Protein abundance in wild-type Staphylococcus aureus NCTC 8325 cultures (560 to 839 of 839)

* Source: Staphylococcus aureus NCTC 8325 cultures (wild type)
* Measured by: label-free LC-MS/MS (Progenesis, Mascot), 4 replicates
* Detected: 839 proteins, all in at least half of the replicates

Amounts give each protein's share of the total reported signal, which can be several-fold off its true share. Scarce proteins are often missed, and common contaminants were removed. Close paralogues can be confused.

560. SAOUHSC_01054 (UPF0637 protein SAOUHSC_01054) | 37 ppm
561. YP_499146.1 (phosphomevalonate kinase) | 36 ppm
562. nanA (N-acetylneuraminate lyase) | 36 ppm
563. YP_499513.1 (hypothetical protein SAOUHSC_00960) | 36 ppm
564. YP_500755.1 (ABC transporter ATP-binding protein) | 36 ppm
565. YP_500210.1 (GTP-binding protein YqeH) | 35 ppm
566. potA (Spermidine/putrescine import ATP-binding protein PotA) | 35 ppm
567. YP_500364.1 (hypothetical protein SAOUHSC_01860) | 35 ppm
568. thiE (Thiamine-phosphate synthase) | 35 ppm
569. YP_500466.1 (hypothetical protein SAOUHSC_01968) | 35 ppm
570. YP_499266.1 (fructose 1-phosphate kinase) | 35 ppm
571. leuS (Leucine--tRNA ligase) | 35 ppm
572. YP_500495.1 (hypothetical protein SAOUHSC_01998) | 35 ppm
573. YP_501007.1 (molybdopterin precursor biosynthesis MoaB) | 34 ppm
574. YP_498792.1 (acetyl-CoA acetyltransferase) | 34 ppm
575. xpt (Xanthine phosphoribosyltransferase) | 34 ppm
576. sfnaD (D-ornithine--citrate ligase) | 34 ppm
577. YP_499086.1 (hypothetical protein SAOUHSC_00513) | 33 ppm
578. valS (Valine--tRNA ligase) | 33 ppm
579. SAOUHSC_00787 (Nucleotide-binding protein SAOUHSC_00787) | 33 ppm
580. YP_499991.1 (bifunctional biotin operon repressor/biotin--[acetyl-CoA-carboxylase] synthetase BirA) | 33 ppm
581. YP_499814.1 (glutathione peroxidase) | 32 ppm
582. YP_500319.1 (hypothetical protein SAOUHSC_01814) | 31 ppm
583. YP_500387.1 (hypothetical protein SAOUHSC_01884) | 30 ppm
584. rsbV (Anti-sigma-B factor antagonist) | 30 ppm
585. lacC (Tagatose-6-phosphate kinase) | 30 ppm
586. YP_500119.1 (hypothetical protein SAOUHSC_01604) | 30 ppm
587. YP_500472.1 (hypothetical protein SAOUHSC_01975) | 30 ppm
588. thyA (Thymidylate synthase) | 30 ppm
589. pflB (Formate acetyltransferase) | 30 ppm
590. YP_499080.2 (DNA repair protein RadA) | 29 ppm
591. xseA (Exodeoxyribonuclease 7 large subunit) | 29 ppm
592. YP_500156.1 (hypothetical protein SAOUHSC_01644) | 29 ppm
593. YP_499576.1 (hypothetical protein SAOUHSC_01027) | 29 ppm
594. YP_501302.1 (hypothetical protein SAOUHSC_02844) | 29 ppm
595. YP_500351.1 (acetyl-CoA synthetase) | 29 ppm
596. mutL (DNA mismatch repair protein MutL) | 29 ppm
597. lacD (Tagatose 1,6-diphosphate aldolase) | 29 ppm
598. tmk (Thymidylate kinase) | 29 ppm
599. aroD (3-dehydroquinate dehydratase) | 28 ppm
600. YP_500307.1 (hypothetical protein SAOUHSC_01802) | 28 ppm
601. ruvA (Holliday junction branch migration complex subunit RuvA) | 28 ppm
602. ribH (6,7-dimethyl-8-ribityllumazine synthase) | 28 ppm
603. YP_499975.1 (hypothetical protein SAOUHSC_01455) | 27 ppm
604. YP_498891.1 (hypothetical protein SAOUHSC_00301) | 26 ppm
605. YP_499617.1 (glycerophosphoryl diester phosphodiesterase) | 26 ppm
606. YP_498834.1 (ribokinase) | 26 ppm
607. rimM (Ribosome maturation factor RimM) | 26 ppm
608. YP_500236.1 (hypothetical protein SAOUHSC_01727) | 26 ppm
609. YP_499222.1 (hypothetical protein SAOUHSC_00663) | 25 ppm
610. YP_501111.1 (hypothetical protein SAOUHSC_02649) | 25 ppm
611. rpsQ (Small ribosomal subunit protein uS17) | 25 ppm
612. queF (NADPH-dependent 7-cyano-7-deazaguanine reductase) | 24 ppm
613. SAOUHSC_00792 (Epimerase family protein SAOUHSC_00792) | 24 ppm
614. YP_500172.1 (hypothetical protein SAOUHSC_01661) | 24 ppm
615. era (GTPase Era) | 24 ppm
616. argG (Argininosuccinate synthase) | 24 ppm
617. YP_500251.1 (hypothetical protein SAOUHSC_01744) | 24 ppm
618. YP_500750.1 (sucrose operon repressor) | 23 ppm
619. YP_500828.1 (UDP-GlcNAc 2-epimerase) | 23 ppm
620. YP_501088.1 (hypothetical protein SAOUHSC_02627) | 23 ppm
621. YP_499392.1 (hypothetical protein SAOUHSC_00838) | 23 ppm
622. perR (Peroxide-responsive repressor PerR) | 23 ppm
623. YP_500333.1 (GAF domain-containing protein) | 22 ppm
624. araB (Ribulokinase) | 22 ppm
625. essG (Type VII secretion system protein EsaG) | 22 ppm
626. tarL (Teichoic acid ribitol-phosphate polymerase TarL) | 21 ppm
627. YP_501430.1 (hypothetical protein SAOUHSC_02980) | 21 ppm
628. YP_500253.1 (preprotein translocase subunit YajC) | 21 ppm
629. SAOUHSC_02425 (UPF0457 protein SAOUHSC_02425) | 21 ppm
630. YP_499568.1 (phosphoribosylamine--glycine ligase) | 21 ppm
631. YP_499496.1 (inorganic polyphosphate/ATP-NAD kinase) | 20 ppm
632. YP_500746.1 (accessory gene regulator protein A) | 20 ppm
633. YP_500205.1 (hypothetical protein SAOUHSC_01695) | 20 ppm
634. YP_498927.1 (hypothetical protein SAOUHSC_00337) | 20 ppm
635. miaA (tRNA dimethylallyltransferase) | 20 ppm
636. tenA (Aminopyrimidine aminohydrolase) | 20 ppm
637. pcrA (ATP-dependent DNA helicase PcrA) | 20 ppm
638. engB (Probable GTP-binding protein EngB) | 20 ppm
639. rplT (Large ribosomal subunit protein bL20) | 20 ppm
640. YP_500298.1 (glyceraldehyde 3-phosphate dehydrogenase 2) | 19 ppm
641. YP_499731.1 (hypothetical protein SAOUHSC_01192) | 19 ppm
642. YP_501011.1 (molybdenum ABC transporter substrate-binding protein) | 19 ppm
643. YP_499446.1 (FMN oxidoreductase) | 19 ppm
644. YP_500911.1 (hypothetical protein SAOUHSC_02443) | 19 ppm
645. YP_499127.1 (haloacid dehalogenase-like hydrolase) | 19 ppm
646. YP_499148.1 (hypothetical protein SAOUHSC_00581) | 18 ppm
647. coaW (Type II pantothenate kinase) | 18 ppm
648. SAOUHSC_02465 (Uncharacterized hydrolase SAOUHSC_02465) | 18 ppm
649. pxpA (5-oxoprolinase subunit A) | 18 ppm
650. YP_499228.1 (hypothetical protein SAOUHSC_00669) | 18 ppm
651. YP_501056.1 (hypothetical protein SAOUHSC_02594) | 18 ppm
652. rplI (Large ribosomal subunit protein bL9) | 18 ppm
653. YP_500330.1 (hypothetical protein SAOUHSC_01825) | 18 ppm
654. SAOUHSC_00997 (Uncharacterized protein SAOUHSC_00997) | 18 ppm
655. YP_499060.1 (hypothetical protein SAOUHSC_00483) | 17 ppm
656. parE (DNA topoisomerase 4 subunit B) | 17 ppm
657. YP_499487.1 (transcriptional regulator Spx) | 17 ppm
658. adh (Alcohol dehydrogenase) | 17 ppm
659. atl (Bifunctional autolysin) | 17 ppm
660. YP_499367.1 (hypothetical protein SAOUHSC_00811) | 17 ppm
661. prmA (Ribosomal protein L11 methyltransferase) | 17 ppm
662. YP_499599.1 (hypothetical protein SAOUHSC_01050) | 17 ppm
663. YP_498645.1 (hypothetical protein SAOUHSC_00039) | 17 ppm
664. pth (Peptidyl-tRNA hydrolase) | 17 ppm
665. queC (7-cyano-7-deazaguanine synthase) | 16 ppm
666. ureB (Urease subunit beta) | 16 ppm
667. YP_499291.1 (ABC transporter) | 16 ppm
668. YP_499003.1 (hypothetical protein SAOUHSC_00417) | 16 ppm
669. YP_500132.1 (geranyltranstransferase) | 16 ppm
670. YP_500760.1 (hypothetical protein SAOUHSC_02279) | 16 ppm
671. YP_499922.1 (aspartate semialdehyde dehydrogenase) | 16 ppm
672. YP_500341.1 (hypothetical protein SAOUHSC_01835) | 16 ppm
673. YP_501269.1 (hypothetical protein SAOUHSC_02811) | 16 ppm
674. YP_499493.1 (hypothetical protein SAOUHSC_00940) | 16 ppm
675. YP_498793.1 (hypothetical protein SAOUHSC_00196) | 16 ppm
676. saeR (Response regulator SaeR) | 16 ppm
677. YP_500318.1 (hypothetical protein SAOUHSC_01813) | 16 ppm
678. YP_501073.1 (ribose-5-phosphate isomerase A) | 16 ppm
679. YP_499575.1 (hypothetical protein SAOUHSC_01026) | 16 ppm
680. femX (Lipid II:glycine glycyltransferase) | 16 ppm
681. nagB (Glucosamine-6-phosphate deaminase) | 16 ppm
682. YP_499788.1 (hypothetical protein SAOUHSC_01255) | 16 ppm
683. YP_499582.1 (hypothetical protein SAOUHSC_01034) | 16 ppm
684. YP_500237.1 (hypothetical protein SAOUHSC_01728) | 16 ppm
685. YP_500467.1 (hypothetical protein SAOUHSC_01969) | 16 ppm
686. YP_499249.1 (hypothetical protein SAOUHSC_00690) | 15 ppm
687. purC (Phosphoribosylaminoimidazole-succinocarboxamide synthase) | 15 ppm
688. YP_500202.1 (hypothetical protein SAOUHSC_01692) | 15 ppm
689. YP_499247.1 (hypothetical protein SAOUHSC_00688) | 15 ppm
690. rpoY (DNA-directed RNA polymerase subunit epsilon) | 15 ppm
691. YP_501187.1 (hypothetical protein SAOUHSC_02724) | 15 ppm
692. miaB (tRNA-2-methylthio-N(6)-dimethylallyladenosine synthase) | 14 ppm
693. YP_499728.1 (ribulose-phosphate 3-epimerase) | 14 ppm
694. truB (tRNA pseudouridine synthase B) | 14 ppm
695. lacG (6-phospho-beta-galactosidase) | 14 ppm
696. YP_500304.1 (alkaline phosphatase synthesis transcriptional regulatory protein) | 14 ppm
697. YP_499333.1 (excinuclease ABC subunit B, partial) | 14 ppm
698. YP_499411.1 (hypothetical protein SAOUHSC_00858) | 14 ppm
699. YP_500344.1 (hypothetical protein SAOUHSC_01838) | 14 ppm
700. YP_498996.1 (hypothetical protein SAOUHSC_00410) | 14 ppm
701. panD (Aspartate 1-decarboxylase) | 14 ppm
702. nikA (Nickel-binding protein NikA) | 13 ppm
703. gyrA (DNA gyrase subunit A) | 13 ppm
704. YP_500343.1 (1-acyl-sn-glycerol-3-phosphate acyltransferase domain-containing protein) | 13 ppm
705. hrcA (Heat-inducible transcription repressor HrcA) | 13 ppm
706. YP_499267.1 (fructose specific permease) | 13 ppm
707. YP_500389.1 (riboflavin biosynthesis protein) | 13 ppm
708. YP_501029.1 (hypothetical protein SAOUHSC_02568) | 13 ppm
709. dltC (D-alanyl carrier protein) | 13 ppm
710. YP_499413.1 (5-nucleotidase family protein) | 13 ppm
711. aroE (Shikimate dehydrogenase (NADP(+))) | 12 ppm
712. YP_501351.1 (hypothetical protein SAOUHSC_02898) | 12 ppm
713. ptpA (Low molecular weight protein-tyrosine-phosphatase PtpA) | 12 ppm
714. YP_501076.1 (aldose 1-epimerase) | 12 ppm
715. YP_500420.1 (hypothetical protein SAOUHSC_01919) | 12 ppm
716. YP_499179.1 (hypothetical protein SAOUHSC_00616) | 12 ppm
717. graR (Response regulator protein GraR) | 12 ppm
718. YP_501426.1 (PTS system fructose-specific transporter subunit IIABC) | 12 ppm
719. YP_501362.1 (dihydroorotate dehydrogenase 2) | 12 ppm
720. YP_501205.1 (amino acid ABC transporter ATP-binding protein) | 12 ppm
721. YP_501266.1 (gluconate kinase) | 11 ppm
722. tarF (Teichoic acid glycerol-phosphate transferase) | 11 ppm
723. recG (ATP-dependent DNA helicase RecG) | 11 ppm
724. YP_498729.1 (UDP-N-acetylglucosamine 2-epimerase) | 11 ppm
725. YP_499588.1 (hypothetical protein SAOUHSC_01039) | 11 ppm
726. YP_500740.1 (hypothetical protein SAOUHSC_02258) | 11 ppm
727. YP_499404.1 (hypothetical protein SAOUHSC_00850) | 11 ppm
728. YP_500220.1 (acetyl-CoA carboxylase biotin carboxyl carrier protein) | 11 ppm
729. YP_500612.1 (hypothetical protein SAOUHSC_02121) | 11 ppm
730. YP_498886.1 (ROK family protein) | 11 ppm
731. YP_498622.1 (hypothetical protein SAOUHSC_00015) | 10 ppm
732. SAOUHSC_02654 (Ferredoxin--NADP reductase) | 10 ppm
733. YP_498959.1 (hypothetical protein SAOUHSC_00370) | 10 ppm
734. YP_499992.2 (tRNA CCA-pyrophosphorylase) | 10 ppm
735. YP_501317.1 (methylated-DNA--protein-cysteine methyltransferase) | 10 ppm
736. topA (DNA topoisomerase 1) | 10 ppm
737. YP_501122.1 (hypothetical protein SAOUHSC_02660) | 10 ppm
738. YP_499389.1 (hypothetical protein SAOUHSC_00835) | 9.8 ppm
739. YP_500249.1 (GTP pyrophosphokinase) | 9.5 ppm
740. mutS2 (Endonuclease MutS2) | 9.4 ppm
741. crtN (4,4'-diapophytoene desaturase (4,4'-diaponeurosporene-forming)) | 9.2 ppm
742. YP_498909.1 (hypothetical protein SAOUHSC_00319) | 9.1 ppm
743. YP_499815.1 (hypothetical protein SAOUHSC_01283) | 9.1 ppm
744. YP_498842.1 (hypothetical protein SAOUHSC_00247) | 8.8 ppm
745. YP_500358.1 (hypothetical protein SAOUHSC_01854) | 8.8 ppm
746. SAOUHSC_00405 (Uncharacterized lipoprotein SAOUHSC_00405) | 8.6 ppm
747. YP_499770.1 (undecaprenyl pyrophosphate synthase) | 8.6 ppm
748. ptsG (PTS system glucose-specific EIICBA component) | 8.5 ppm
749. thiI (Probable tRNA sulfurtransferase) | 8.1 ppm
750. whiA (Probable cell division protein WhiA) | 8.1 ppm
751. YP_499417.1 (hypothetical protein SAOUHSC_00864) | 7.9 ppm
752. SAOUHSC_00831 (Organic hydroperoxide resistance protein-like) | 7.8 ppm
753. tagX (Putative glycosyltransferase TagX) | 7.7 ppm
754. YP_500295.1 (primosomal protein DnaI) | 7.6 ppm
755. YP_498922.1 (ABC transporter ATP-binding protein) | 7.5 ppm
756. YP_500006.1 (hypothetical protein SAOUHSC_01488) | 7.5 ppm
757. YP_500579.1 (hypothetical protein SAOUHSC_02087) | 7.4 ppm
758. YP_500902.1 (hypothetical protein SAOUHSC_02433) | 7.3 ppm
759. YP_499729.1 (hypothetical protein SAOUHSC_01190) | 7.3 ppm
760. YP_499610.1 (pyruvate carboxylase) | 7.3 ppm
761. rpmD (Large ribosomal subunit protein uL30) | 7.2 ppm
762. YP_499620.1 (hypothetical protein SAOUHSC_01074) | 7.1 ppm
763. YP_501233.1 (hypothetical protein SAOUHSC_02774) | 7 ppm
764. kdpE (Transcriptional regulatory protein KdpE) | 6.9 ppm
765. YP_499350.1 (glycolytic operon regulator) | 6.7 ppm
766. YP_501061.1 (hypothetical protein SAOUHSC_02600) | 6.7 ppm
767. YP_499169.1 (hypothetical protein SAOUHSC_00606) | 6.7 ppm
768. carB (Carbamoyl phosphate synthase large chain) | 6.6 ppm
769. YP_500485.1 (hypothetical protein SAOUHSC_01988) | 6.6 ppm
770. yqeK (Bis(5'-nucleosyl)-tetraphosphatase, symmetrical) | 6.5 ppm
771. YP_499876.1 (hypothetical protein SAOUHSC_01348) | 6.5 ppm
772. recF (DNA replication and repair protein RecF) | 6.4 ppm
773. hemA (Glutamyl-tRNA reductase) | 6.3 ppm
774. YP_499168.1 (hypothetical protein SAOUHSC_00605) | 6.1 ppm
775. SAOUHSC_02979 (N-acetylmuramoyl-L-alanine amidase domain-containing protein SAOUHSC_02979) | 6 ppm
776. YP_499495.1 (GTP pyrophosphokinase) | 6 ppm
777. YP_500624.1 (nitric oxide synthase oxygenase subunit) | 5.9 ppm
778. YP_498636.1 (hypothetical protein SAOUHSC_00030) | 5.9 ppm
779. YP_499285.1 (hypothetical protein SAOUHSC_00726) | 5.9 ppm
780. pyrB (Aspartate carbamoyltransferase catalytic subunit) | 5.8 ppm
781. YP_499714.1 (fibrinogen-binding protein A-like protein) | 5.8 ppm
782. sbcD (Nuclease SbcCD subunit D) | 5.8 ppm
783. YP_499787.1 (hypothetical protein SAOUHSC_01254) | 5.6 ppm
784. YP_499095.1 (hypothetical protein SAOUHSC_00523) | 5.6 ppm
785. YP_500528.1 (phage tape measure protein) | 5.5 ppm
786. scdA (Iron-sulfur cluster repair protein ScdA) | 5.3 ppm
787. rnz (Ribonuclease Z) | 5.3 ppm
788. YP_499751.1 (ribosomal biogenesis GTPase) | 5.2 ppm
789. YP_501040.1 (hypothetical protein SAOUHSC_02579) | 5.1 ppm
790. YP_501003.1 (molybdopterin converting factor moa) | 5 ppm
791. tagH (Teichoic acids export ATP-binding protein TagH) | 4.9 ppm
792. YP_499963.1 (hypothetical protein SAOUHSC_01438) | 4.9 ppm
793. ung (Uracil-DNA glycosylase) | 4.9 ppm
794. YP_500171.1 (hypothetical protein SAOUHSC_01660) | 4.8 ppm
795. YP_499727.2 (hypothetical protein SAOUHSC_01188) | 4.6 ppm
796. cvfC (Conserved virulence factor C) | 4.4 ppm
797. qoxB (Probable quinol oxidase subunit 1) | 4.4 ppm
798. YP_501090.1 (EmrB/QacA family drug resistance transporter) | 4.1 ppm
799. cshB (DEAD-box ATP-dependent RNA helicase CshB) | 3.9 ppm
800. rpmB (Large ribosomal subunit protein bL28) | 3.9 ppm
801. sarS (HTH-type transcriptional regulator SarS) | 3.8 ppm
802. fbp (Fructose-1,6-bisphosphatase class 3) | 3.8 ppm
803. hutI (Imidazolonepropionase) | 3.7 ppm
804. SAOUHSC_01399 (Uncharacterized hydrolase SAOUHSC_01399) | 3.6 ppm
805. YP_499387.1 (hypothetical protein SAOUHSC_00833) | 3.6 ppm
806. dinG (3'-5' exonuclease DinG) | 3.4 ppm
807. SAOUHSC_02908 (Probable ketoamine kinase SAOUHSC_02908) | 3.4 ppm
808. YP_501127.1 (hypothetical protein SAOUHSC_02665) | 3.4 ppm
809. YP_499693.1 (hypothetical protein SAOUHSC_01152) | 3.4 ppm
810. SAOUHSC_02004 (Nucleoside triphosphate/diphosphate phosphatase) | 3.4 ppm
811. YP_499206.1 (penicillin-binding protein 4) | 3.3 ppm
812. YP_500361.1 (hypothetical protein SAOUHSC_01857) | 3.3 ppm
813. YP_500375.1 (hypothetical protein SAOUHSC_01872) | 3.2 ppm
814. hptR (Transcriptional regulatory protein HptR) | 3.1 ppm
815. YP_499309.1 (hypothetical protein SAOUHSC_00749) | 2.9 ppm
816. YP_499170.1 (hypothetical protein SAOUHSC_00607) | 2.7 ppm
817. YP_500392.1 (hypothetical protein SAOUHSC_01890) | 2.6 ppm
818. SAOUHSC_00845 (UPF0337 protein SAOUHSC_00845) | 2.6 ppm
819. parC (DNA topoisomerase 4 subunit A) | 2.6 ppm
820. SAOUHSC_00855 (Probable nitronate monooxygenase) | 2.5 ppm
821. YP_501386.1 (betaine aldehyde dehydrogenase) | 2.5 ppm
822. sfnaB (Staphyloferrin A synthase) | 2.4 ppm
823. clfA (Clumping factor A) | 2.4 ppm
824. YP_499359.1 (ribonuclease R) | 2.1 ppm
825. topB (DNA topoisomerase 3) | 2 ppm
826. YP_499151.1 (hypothetical protein SAOUHSC_00584) | 1.9 ppm
827. YP_500004.1 (heptaprenyl diphosphate syntase component II) | 1.8 ppm
828. YP_498898.1 (hypothetical protein SAOUHSC_00308) | 1.7 ppm
829. YP_501388.1 (hypothetical protein SAOUHSC_02935) | 1.6 ppm
830. mcsA (Protein-arginine kinase activator protein) | 1.6 ppm
831. YP_501043.1 (hypothetical protein SAOUHSC_02581) | 1.6 ppm
832. YP_500915.1 (hypothetical protein SAOUHSC_02448) | 1.5 ppm
833. YP_499013.1 (MutT/nudix family protein) | 1.2 ppm
834. YP_500625.1 (hypothetical protein SAOUHSC_02135) | 0.98 ppm
835. YP_499718.1 (primosomal protein N) | 0.59 ppm
836. YP_498892.1 (hypothetical protein SAOUHSC_00302) | 0.53 ppm
837. tarK (Teichoic acid ribitol-phosphate polymerase TarK) | 0.44 ppm
838. YP_500636.1 (hypothetical protein SAOUHSC_02146) | 0.4 ppm
839. YP_499289.1 (ABC transporter ATP-binding protein) | 0.31 ppm